Title: BLVRA, Biliverdin reductase A in Homo sapiens (entries 1 to 262 of 1051)

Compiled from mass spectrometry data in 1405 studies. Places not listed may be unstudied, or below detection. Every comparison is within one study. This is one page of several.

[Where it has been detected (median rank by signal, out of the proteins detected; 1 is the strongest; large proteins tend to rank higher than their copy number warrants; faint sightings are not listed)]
  cultured adipocytes [rank 110 of 6000 (1 study)]
  MEG-01 cells [rank 210 of 7300 (2 studies, 190 to 220)]
  reticulocytes [rank 99 of 1200 (1 study)]
  medulloblastoma tumor [rank 340 of 8300 (1 study)]
  monocyte-derived mature dendritic cells [rank 240 of 3900 (1 study)]
  mature monocyte-derived dendritic cells [rank 240 of 3800 (1 study)]
  lung adenocarcinoma cells [rank 300 of 5600 (3 studies, 290 to 1200)]
  glioblastoma stem cells [rank 240 of 3400 (1 study)]
  HMy2.C1R cells [rank 370 of 7700 (1 study)]
  red blood cells [rank 96 of 480 (8 studies, middle half 83 to 110)]
  monocyte-derived mature dendritic cells (Homo sapiens with Human alphaherpesvirus 1) [rank 290 of 3900 (1 study)]
  bone marrow reticulocytes [rank 200 of 1700 (1 study)]
  KCNR cells [rank 440 of 8700 (1 study)]
  mature monocyte-derived dendritic cells (Homo sapiens with human herpesvirus 2) [rank 300 of 3800 (1 study)]
  monocyte-derived mature dendritic cells (Homo sapiens with Human alphaherpesvirus 2) [rank 300 of 3900 (1 study)]
  mature monocyte-derived dendritic cells (Homo sapiens with human herpesvirus 1) [rank 300 of 3800 (1 study)]
  RCC4 cells [rank 400 of 6300 (1 study)]
  prostate cancer organoids [rank 430 of 7100 (1 study)]
  vertebral bone marrow [rank 150 of 760 (1 study)]
  MAST109 cells [rank 510 of 8700 (1 study)]
  medulloblastoma [rank 500 of 7700 (2 studies, 320 to 670)]
  diffuse intrinsic pontine glioma cells [rank 290 of 2600 (1 study)]
  pelvis bone marrow [rank 420 of 5500 (1 study)]
  GAMG cells [rank 490 of 7000 (2 studies)]
  HEK293 Flp-In cells [rank 550 of 8400 (1 study)]
  adipose tissue mast cells [rank 320 of 3000 (1 study)]
  skin-derived mast cells [rank 390 of 4100 (1 study)]
  SH-SY5Y cells [rank 510 of 7100 (16 studies, middle half 450 to 600)]
  glioma stem cells [rank 510 of 7000 (3 studies, 250 to 590)]
  articular chondrocytes [rank 520 of 7200 (1 study)]
  imBMEP-A cells [rank 360 of 3500 (1 study)]
  MDA-MB-415 cells [rank 400 of 4000 (1 study)]
  T47D cells [rank 410 of 4300 (8 studies, middle half 380 to 470)]
  DU145 cells [rank 500 of 6200 (2 studies, 450 to 550)]
  EBC-1 cells [rank 540 of 7100 (1 study)]
  skull bone marrow [rank 430 of 4300 (1 study)]
  CaOV3 cells [rank 460 of 5000 (1 study)]
  cholangiocytes [rank 560 of 7500 (1 study)]
  gingival fibroblasts (Homo sapiens with Human alphaherpesvirus 1) [rank 470 of 5200 (1 study)]
  786-O cells [rank 260 of 1600 (3 studies, 110 to 1200)]
  synovial membrane [rank 550 of 7000 (1 study)]
  skin mast cells [rank 360 of 2900 (1 study)]
  SCaBER cells [rank 480 of 5400 (1 study)]
  prostate tumor orthograft (Homo sapiens with Mus musculus) [rank 360 of 3000 (1 study)]
  NLF cells [rank 400 of 3600 (1 study)]
  NCI-H660 cells [rank 650 of 9500 (1 study)]
  PSN1 cells [rank 640 of 8900 (1 study)]
  VL-17A cells [rank 540 of 6100 (1 study)]
  BT-474 cells [rank 540 of 5800 (4 studies, 230 to 670)]
  iPSC-derived macrophages [rank 480 of 4500 (4 studies, 420 to 860)]
  HLE-B3 cells [rank 490 of 4600 (1 study)]
  intermediate monocytes [rank 460 of 4100 (1 study)]
  Mast97 cells [rank 690 of 8700 (1 study)]
  CD34+ hematopoietic stem/progenitor cells [rank 620 of 7000 (1 study)]
  NCI-H2030 cells [rank 570 of 5600 (2 studies, 480 to 660)]
  U-87 MG cells [rank 550 of 5200 (4 studies, 160 to 720)]
  Panc-1 cells [rank 570 of 5600 (8 studies, middle half 510 to 640)]
  SD-1 cells [rank 580 of 5700 (1 study)]
  mobilized peripheral blood CD34+ cells [rank 700 of 8300 (1 study)]
  iPSC-derived astrocytes (Homo sapiens with JC polyomavirus) [rank 670 of 7600 (1 study)]
  UMRC-2 cells [rank 390 of 2400 (1 study)]
  blood [rank 240 of 950 (3 studies, 80 to 300)]
  SeAx cells [rank 470 of 3500 (1 study)]
  SaOS-2 cells [rank 590 of 5400 (2 studies, 420 to 760)]
  H4 cells [rank 580 of 5100 (1 study)]
  macrophages [rank 500 of 3600 (2 studies, 330 to 670)]
  vertebra bone marrow [rank 610 of 5400 (1 study)]
  DAOY cells [rank 640 of 5900 (2 studies, 400 to 890)]
  tumor interstitial fluid [rank 400 of 2200 (1 study)]
  intervertebral disc [rank 310 of 1400 (1 study)]
  SK-N-BE(2)-C cells [rank 580 of 4700 (1 study)]
  H292 cells [rank 340 of 1700 (1 study)]
  peripheral blood mononuclear cells [rank 650 of 5900 (5 studies, 460 to 2700)]
  pelvis [rank 650 of 5400 (1 study)]
  QBI-293 cells [rank 740 of 7000 (1 study)]
  vertebra [rank 670 of 5700 (1 study)]
  monocytes [rank 480 of 2900 (4 studies, 330 to 910)]
  NB1 cells [rank 810 of 8300 (2 studies, 500 to 1100)]
  circulating osteoprogenitor cells [rank 480 of 2900 (1 study)]
  dental pulp stem cells [rank 600 of 4400 (1 study)]
  microglia [rank 770 of 7200 (1 study)]
  HEK293A cells [rank 600 of 4400 (1 study)]
  A549 cells (Homo sapiens with Simian adenovirus Y25 with Severe acute respiratory syndrome coronavirus 2) [rank 730 of 6400 (1 study)]
  RPMI-8226 cells [rank 640 of 4900 (3 studies, 370 to 1000)]
  platelets [rank 510 of 3100 (7 studies, 310 to 820)]
  LNCaP cells [rank 710 of 6000 (7 studies, 280 to 730)]
  monocytes (Homo sapiens with Zika virus) [rank 490 of 2800 (1 study)]
  pericytes [rank 740 of 6500 (1 study)]
  BEAS-2B cells [rank 660 of 5100 (2 studies, 650 to 670)]
  A549-hACE2 cells [rank 760 of 6700 (1 study)]
  hESC-derived organoids [rank 790 of 7200 (1 study)]
  stem cell-derived cardiomyocyte aggregates [rank 590 of 4000 (1 study)]
  surgical drain fluid [rank 390 of 1700 (1 study)]
  H1299 cells [rank 810 of 7300 (3 studies, 750 to 1400)]
  A549 cells [rank 750 of 6200 (31 studies, middle half 560 to 1000)]
  A549-hACE2 cells (Homo sapiens with Severe acute respiratory syndrome coronavirus 2) [rank 790 of 6700 (1 study)]
  K562 cells [rank 750 of 5900 (24 studies, middle half 590 to 1300)]
  intervertebral disc (Homo sapiens with Mycobacterium tuberculosis) [rank 360 of 1400 (1 study)]
  SET-2 cells [rank 750 of 5900 (1 study)]
  cancer-associated fibroblasts [rank 800 of 6700 (2 studies, 690 to 920)]
  HEL cells [rank 730 of 5500 (1 study)]
  monocyte-derived macrophages [rank 620 of 3900 (10 studies, middle half 430 to 820)]
  pleura [rank 740 of 5500 (1 study)]
  SW480 cells [rank 800 of 6500 (9 studies, middle half 520 to 950)]
  mesangial cells [rank 830 of 6800 (1 study)]
  carotid artery [rank 470 of 2200 (1 study)]
  MM.1S cells [rank 750 of 5600 (8 studies, middle half 520 to 1400)]
  infected red blood cells (Plasmodium falciparum with Homo sapiens) [rank 440 of 1900 (1 study)]
  blood neutrophils [rank 630 of 3800 (9 studies, middle half 610 to 700)]
  bronchoalveolar lavage fluid [rank 450 of 2000 (3 studies, 340 to 1100)]
  iPSC-derived dopaminergic neurons [rank 960 of 8800 (1 study)]
  brainstem [rank 650 of 4000 (1 study)]
  sonicate fluid [rank 440 of 1900 (2 studies, 420 to 470)]
  monocyte-derived dendritic cells [rank 480 of 2100 (1 study)]
  lung endothelial cells [rank 960 of 8500 (1 study)]
  neuroepithelial stem cells [rank 590 of 3200 (1 study)]
  pericytes (Homo sapiens with Severe acute respiratory syndrome coronavirus 2) [rank 840 of 6500 (1 study)]
  liver endothelial cells [rank 960 of 8400 (1 study)]
  PC-3 cells [rank 800 of 5800 (10 studies, middle half 540 to 940)]
  Flp-In 293 cells [rank 920 of 7700 (1 study)]
  endothelial cells [rank 690 of 4300 (1 study)]
  AGS cells [rank 760 of 5300 (3 studies, 760 to 950)]
  trigeminal ganglion [rank 500 of 2300 (1 study)]
  pericytes (Homo sapiens with Human immunodeficiency virus 1 with Severe acute respiratory syndrome coronavirus 2) [rank 850 of 6500 (1 study)]
  A549 cells (Homo sapiens with Severe acute respiratory syndrome coronavirus 2) [rank 680 of 4100 (4 studies, 600 to 780)]
  neuroblastoma cells [rank 560 of 2700 (2 studies, 260 to 850)]
  glioblastoma [rank 650 of 3600 (7 studies, 400 to 980)]
  skin organoid epidermis [rank 900 of 7100 (1 study)]
  bone marrow mesenchymal stem cells [rank 680 of 4000 (3 studies, 580 to 2200)]
  intrahepatic cholangiocarcinoma cell lines [rank 560 of 2700 (1 study)]
  PNT1A cells [rank 780 of 5300 (1 study)]
  CD4+CCR6+ T cells [rank 760 of 5000 (1 study)]
  HAP1 cells [rank 910 of 7000 (12 studies, middle half 750 to 1400)]
  neural progenitor cells [rank 820 of 5700 (5 studies, 790 to 1500)]
  LX-2 cells [rank 930 of 7300 (2 studies, 660 to 1200)]
  Hep3B2.1-7 cells [rank 880 of 6600 (1 study)]
  WI-38 cells [rank 550 of 2500 (1 study)]
  endometrium [rank 690 of 4000 (1 study)]
  LGG275 astrocytoma cells [rank 800 of 5300 (1 study)]
  thyroid gland [rank 700 of 4100 (2 studies, 540 to 870)]
  upper respiratory tract swabs (Homo sapiens with Severe acute respiratory syndrome coronavirus 2) [rank 380 of 1200 (1 study)]
  dermal microvascular endothelial cells [rank 900 of 6700 (2 studies, 850 to 960)]
  SW480 and SW620 cells [rank 670 of 3700 (1 study)]
  UT-7 cells [rank 850 of 5900 (1 study)]
  HCC1937 cells [rank 710 of 4100 (1 study)]
  skin tumor [rank 890 of 6500 (1 study)]
  A-498 cells [rank 810 of 5300 (2 studies, 700 to 920)]
  BE(2)-C cells [rank 820 of 5400 (2 studies, 660 to 990)]
  carotid atherosclerotic plaque [rank 620 of 3000 (2 studies, 560 to 680)]
  CHP-212 cells [rank 490 of 1900 (1 study)]
  H1792 cells [rank 600 of 2900 (1 study)]
  Flp-In T-REx 293 cells [rank 1000 of 8300 (1 study)]
  tear fluid [rank 580 of 2700 (6 studies, 330 to 840)]
  hematopoietic stem cells [rank 660 of 3500 (1 study)]
  drain fluid [rank 430 of 1500 (1 study)]
  Purkinje cells [rank 660 of 3400 (1 study)]
  nasal epithelium ALI culture [rank 740 of 4300 (1 study)]
  brain endothelial cells [rank 1000 of 8500 (1 study)]
  iPSC-derived midbrain dopaminergic neurons [rank 940 of 6800 (2 studies, 770 to 1100)]
  substantia nigra [rank 790 of 4800 (3 studies, 410 to 1200)]
  blood platelets [rank 500 of 1900 (3 studies, 480 to 510)]
  HepG2 cells [rank 880 of 5800 (21 studies, middle half 610 to 1100)]
  cortical organoids [rank 800 of 4900 (4 studies, 700 to 1300)]
  A549-ACE2 cells (Homo sapiens with Severe acute respiratory syndrome-related coronavirus) [rank 870 of 5700 (1 study)]
  T-REx-293 cells [rank 970 of 7100 (2 studies, 860 to 1100)]
  MCF7 cells [rank 750 of 4200 (37 studies, middle half 570 to 1100)]
  NCI-H292 cells [rank 520 of 2000 (1 study)]
  induced neurons [rank 890 of 5900 (5 studies, 730 to 2200)]
  adrenal gland [rank 930 of 6300 (3 studies, 540 to 1400)]
  mural thrombus [rank 490 of 1700 (1 study)]
  dermal fibroblasts [rank 890 of 5700 (9 studies, middle half 860 to 1200)]
  EGI-1 cells [rank 900 of 5800 (1 study)]
  meninges [rank 620 of 2800 (2 studies, 450 to 790)]
  lung tumor [rank 820 of 4700 (5 studies, 350 to 990)]
  stem cell-derived islets [rank 810 of 4700 (1 study)]
  OE33 cells [rank 800 of 4600 (2 studies, 710 to 900)]
  epidermis of skin equivalent [rank 720 of 3700 (1 study)]
  kidney endothelial cells [rank 1100 of 8500 (1 study)]
  H4 neuroglioma cells [rank 700 of 3500 (1 study)]
  subcutaneous adipose tissue [rank 660 of 3100 (4 studies, 200 to 760)]
  gingival crevicular fluid (Homo sapiens with microbial community) [rank 590 of 2500 (1 study)]
  SNU-387 cells [rank 950 of 6300 (2 studies, 500 to 1400)]
  mitral valve [rank 650 of 3000 (1 study)]
  cardiac endothelial cells [rank 1100 of 8400 (1 study)]
  GSC456 glioblastoma stem cells [rank 1000 of 7000 (1 study)]
  SUM159PT cells [rank 900 of 5600 (5 studies, 570 to 1600)]
  melanoma [rank 1000 of 7300 (3 studies, 830 to 1500)]
  telencephalic organoids [rank 930 of 5900 (1 study)]
  blood outgrowth endothelial cells [rank 1100 of 8300 (1 study)]
  medulla oblongata [rank 660 of 2900 (1 study)]
  NBL-S cells [rank 760 of 3900 (1 study)]
  MCF7 and T47D cells [rank 1000 of 7400 (1 study)]
  thrombus [rank 510 of 1800 (2 studies, 370 to 660)]
  A549 cells (Homo sapiens with Influenza B virus) [rank 890 of 5300 (1 study)]
  brain microvascular endothelial cells [rank 850 of 4900 (5 studies, 770 to 1600)]
  olfactory mucosa [rank 710 of 3300 (1 study)]
  skull [rank 800 of 4200 (2 studies, 700 to 900)]
  Jurkat cells [rank 920 of 5600 (19 studies, middle half 730 to 1100)]
  U1 cells (Homo sapiens with Human immunodeficiency virus 1) [rank 990 of 6400 (1 study)]
  NCI-H1975 cells [rank 910 of 5500 (2 studies, 700 to 1100)]
  OCI cells [rank 660 of 2900 (1 study)]
  kidney tubular epithelial cells [rank 1200 of 9200 (1 study)]
  brain [rank 850 of 4700 (5 studies, 150 to 1400)]
  breast [rank 810 of 4200 (4 studies, 720 to 1300)]
  SNU-423 cells [rank 1000 of 6600 (1 study)]
  SU-DIPGXIII cells [rank 640 of 2600 (1 study)]
  mammary epithelial and breast cancer cell lines [rank 820 of 4300 (1 study)]
  Huh1 cells [rank 960 of 5900 (2 studies, 760 to 1200)]
  MFM223 and MDA-MB-231 cells [rank 1000 of 6900 (1 study)]
  RPTEC/TERT1 cells [rank 730 of 3300 (2 studies, 650 to 810)]
  cartilage chondrocytes [rank 700 of 3100 (1 study)]
  air-liquid interface bronchial epithelial cultures (Homo sapiens with Rhinovirus C) [rank 550 of 1900 (1 study)]
  neutrophils [rank 700 of 3100 (4 studies, 580 to 1300)]
  endothelial colony forming cells [rank 1200 of 8300 (1 study)]
  LP-1 cells [rank 1100 of 8100 (1 study)]
  differentiated SH-SY5Y cells [rank 460 of 1300 (1 study)]
  breast tumor [rank 770 of 3700 (8 studies, middle half 550 to 840)]
  foreskin fibroblasts [rank 700 of 3000 (3 studies, 560 to 960)]
  tonsil [rank 770 of 3600 (2 studies, 670 to 870)]
  Ewing sarcoma cells [rank 1100 of 7300 (1 study)]
  thoracic aorta [rank 1100 of 6800 (1 study)]
  ovarian carcinoma [rank 860 of 4400 (1 study)]
  nasal epithelium ALI culture (Homo sapiens with Severe acute respiratory syndrome coronavirus 2) [rank 850 of 4300 (1 study)]
  olfactory neuroepithelial cells [rank 700 of 2900 (1 study)]
  aortic valve [rank 800 of 3800 (1 study)]
  cervical squamous cell carcinoma cells [rank 1000 of 6300 (1 study)]
  HUVEC [rank 1000 of 6300 (6 studies, 350 to 1300)]
  liver metastasis [rank 1100 of 7000 (1 study)]
  bile [rank 590 of 2000 (2 studies, 400 to 780)]
  MOLM-13 cells [rank 1000 of 5800 (3 studies, 860 to 2400)]
  internal thoracic artery endothelial cells [rank 720 of 3000 (1 study)]
  bronchial epithelial cells (Homo sapiens with Severe acute respiratory syndrome-related coronavirus) [rank 970 of 5400 (1 study)]
  cultured cancer cells [rank 1200 of 8300 (1 study)]
  Tig120 fibroblasts [rank 780 of 3500 (1 study)]
  glomeruli [rank 820 of 3800 (2 studies, 630 to 1000)]
  SK-OV-3 cells [rank 880 of 4400 (4 studies, 740 to 990)]
  infrarenal aorta [rank 640 of 2300 (1 study)]
  A549 cells (Homo sapiens with Human adenovirus C serotype 5) [rank 990 of 5600 (1 study)]
  HBEC3-KT cells [rank 910 of 4600 (1 study)]
  astrocytes [rank 850 of 4000 (3 studies, 610 to 1400)]
  MRC-5 cells (Homo sapiens with Simian adenovirus Y25 with Severe acute respiratory syndrome coronavirus 2) [rank 1000 of 5900 (1 study)]
  lung [rank 780 of 3400 (9 studies, middle half 680 to 810)]
  PANC-1 and stellate cell co-culture [rank 630 of 2200 (1 study)]
  RKO cells [rank 980 of 5200 (9 studies, middle half 920 to 1500)]
  glioblastoma tumor [rank 760 of 3100 (1 study)]
  pancreatic tumor [rank 970 of 5100 (4 studies, 690 to 1100)]
  U2OS cells [rank 960 of 5000 (19 studies, middle half 780 to 1400)]
  HepAD38 cells [rank 900 of 4400 (1 study)]
  A549 cells (Homo sapiens with Influenza A virus) [rank 1100 of 7100 (4 studies, 650 to 1700)]
  podocytes [rank 700 of 2700 (2 studies, 660 to 750)]
  jejunal enteroids [rank 1100 of 6700 (1 study)]
  SCC61 cells [rank 780 of 3300 (1 study)]
  semen [rank 580 of 1800 (1 study)]
  3D bone model [rank 790 of 3300 (1 study)]
  double-positive cells [rank 1000 of 5800 (1 study)]
  WM239A cells [rank 1200 of 7200 (1 study)]
  seminal plasma [rank 380 of 780 (1 study)]
  CD4+ CAR-T cells [rank 980 of 5100 (1 study)]
  HEK293 cells [rank 1000 of 5500 (52 studies, middle half 790 to 1400)]
  1321N1 cells [rank 1400 of 11000 (1 study)]
  head and neck squamous cell carcinoma tumor [rank 1300 of 9200 (1 study)]
  cerebellum [rank 840 of 3700 (5 studies, 610 to 960)]